# priB Replication restart protein PriB, Escherichia coli

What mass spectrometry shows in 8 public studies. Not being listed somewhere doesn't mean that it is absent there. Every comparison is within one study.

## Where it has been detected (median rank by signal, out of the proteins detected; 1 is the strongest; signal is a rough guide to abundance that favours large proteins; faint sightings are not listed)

cultured cells	no. 1300 of 2400 (5 studies, 850 to 1500)
biofilm	no. 1600 of 2400 (1 study)

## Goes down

stationary phase (22 h) vs exponential phase (3 h) — Escherichia coli BLR(DE3) cells grown in Luria Bertani broth — 5.6-fold (n=5)
Resc4 expression vs natural metC expression — soluble fraction of E. coli delta metC cells grown in minimal medium to stationary phase — 1.9-fold (n=3)